Homo sapiens Synphilin-1 (SNCAIP)

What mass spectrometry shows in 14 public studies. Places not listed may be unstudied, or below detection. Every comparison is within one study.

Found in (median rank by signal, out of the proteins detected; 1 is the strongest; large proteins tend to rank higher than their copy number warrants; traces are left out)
- LGG275 astrocytoma cells: rank 1600 of 5300 (1 study)
- iPSC-derived dopaminergic neurons: rank 2700 of 8800 (1 study)
- Ramos cells: rank 3800 of 6800 (1 study)
- differentiated neural progenitor cells: rank 4000 of 5900 (1 study)
- glioblastoma cells: rank 4500 of 7200 (1 study)
- D283 Med cells: rank 5500 of 9600 (1 study)
- iPSC-derived neural cells: rank 5300 of 8300 (1 study)
- lentoid bodies: rank 5800 of 8700 (1 study)

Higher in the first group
- human ReNcell neural stem cells differentiated into neurons; day 3 vs day 0 of neuronal induction, 2D culture: 6.1× (n=2)
- human ReNcell neural stem cells differentiated into neurons; day 8 vs day 0 of neuronal induction, 2D culture: 7.2× (n=2)
- human ReNcell neural stem cells differentiated into neurons; day 18 vs day 0 of neuronal induction, 2D culture: 5.6× (n=2)
- human ReNcell neural stem cells differentiated into neurons; day 3 vs day 0 of neuronal induction, 3D culture: 5.8× (n=2); this study has 2 more such comparisons

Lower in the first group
- embryoid bodies differentiated from human HS980 embryonic stem cells vs human HS980 embryonic stem cells; embryoid body differentiation vs undifferentiated stem cells: 1.8× (n=3)
- NP-40-insoluble fraction of human IMR90 lung fibroblasts; replicative senescent vs proliferative, both ATP-supplemented: quantified only in Proliferative ATP (n=4)
- proliferative early-passage human IMR90 lung fibroblasts; serum starvation (0.01% FBS, 1 day) vs complete medium: quantified only in untreated (n=3)
- human IMR90 lung fibroblasts; replicative senescence vs proliferative, both treated with 8 uM Bortezomib for 4 h: 1.5× (n=4)
- human MM.1S multiple myeloma cells; E14 (1 µM, 18 h) vs DMSO: 2.5× (n=4)
- human pluripotent stem cells differentiating into cerebral organoids; 8 days vs 0 min of differentiation: 1.6× (n=4)

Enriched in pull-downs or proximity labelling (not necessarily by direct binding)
- streptavidin pull-downs from human RPMI8226 cells expressing TurboID-CSN5; TurboID-CSN5 with biotin vs without biotin: quantified only in biotin (n=3)

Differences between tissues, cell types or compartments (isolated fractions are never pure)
- sorted cells of the IDH1-mutant astrocytoma-derived line LGG275 after growth factor withdrawal; CD44-negative GLAST-negative oligodendrocyte-like cells vs CD44-positive GLAST-positive astrocyte-like cells: 2.5× lower (n=3)